== Schizosaccharomyces pombe rpl2802 (Large ribosomal subunit protein uL15A) [P36585] ==

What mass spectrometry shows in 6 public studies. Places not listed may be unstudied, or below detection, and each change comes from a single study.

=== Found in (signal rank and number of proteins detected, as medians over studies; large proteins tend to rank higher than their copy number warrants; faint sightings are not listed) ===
cultured cells; #130 of 1800 (4 studies, 94 to 720)

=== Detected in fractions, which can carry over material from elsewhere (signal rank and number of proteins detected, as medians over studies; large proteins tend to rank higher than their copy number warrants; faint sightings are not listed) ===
cultured cells, culture medium; #690 of 2800 (1 study)

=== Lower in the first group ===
phosphate-free medium for 4 h vs before starvation [Schizosaccharomyces pombe whole-cell lysates]: 1.6-fold
phosphate-free medium for 8 h vs before starvation [Schizosaccharomyces pombe whole-cell lysates]: 2.7-fold
phosphate-free medium for 12 h vs before starvation [Schizosaccharomyces pombe whole-cell lysates]: 3.8-fold
phosphate-free medium for 24 h vs before starvation [Schizosaccharomyces pombe whole-cell lysates]: 5.2-fold
phosphate starvation for 12 h vs phosphate-replete medium [culture medium of Schizosaccharomyces pombe cells grown in defined synthetic medium for 12 h]: 1.9-fold (n=3)